Metabolite changes after lentiviral Noxa knockdown in human cultured cells, positive ion mode

Noxa (PMAIP1) is a pro-apoptotic BH3-only protein that neutralises MCL-1 and other anti-apoptotic BCL-2 family members. Human cell lines stably expressing a Noxa shRNA or a control lentiviral vector were refreshed with medium, harvested about 18 hours later and extracted in methanol. Metabolites were measured by reversed-phase LC with quadrupole time-of-flight mass spectrometry in positive ion mode.

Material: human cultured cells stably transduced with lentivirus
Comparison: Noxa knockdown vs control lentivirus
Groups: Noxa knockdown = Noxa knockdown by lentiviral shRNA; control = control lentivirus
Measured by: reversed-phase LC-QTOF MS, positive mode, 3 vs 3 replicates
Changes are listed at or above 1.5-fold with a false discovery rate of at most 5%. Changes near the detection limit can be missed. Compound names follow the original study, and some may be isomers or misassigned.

Of 167 compounds tested, 7 were higher and 4 lower in “Noxa knockdown” than in “control”.

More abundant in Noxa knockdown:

| molecule | factor | q |
| --- | --- | --- |
| 2-Aminoisobutyric acid | 2.6× | 0.003 |
| Ophthalmic acid | 2.2× | 0.003 |
| N-Acetylaspartic acid | 2× | 0.03 |
| 4-Hydroxyphenyllactic acid | 1.9× | 0.003 |
| Biotin | 1.9× | 0.003 |
| N-Acetylmethionine | 1.6× | 0.003 |
| ADP-ribose | 1.6× | 0.03 |

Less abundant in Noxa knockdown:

| molecule | factor | q |
| --- | --- | --- |
| Sarcosine | 2.1× | 0.003 |
| beta-Alanine | 1.9× | 0.02 |
| Dihydroorotic acid | 1.8× | 0.02 |
| Creatine | 1.7× | 0.003 |

Ophthalmic acid, hydroxyphenyllactic acid, biotin and N-acetylmethionine are higher in the knockdown cells. The 2-aminoisobutyric acid signal may in fact be its isomer 2-aminobutyric acid, the precursor of ophthalmic acid. Several small amines and amino acid derivatives, including sarcosine, beta-alanine and creatine, are lower. The three replicates of each line are aliquots taken from a single culture, so they capture measurement rather than biological variation.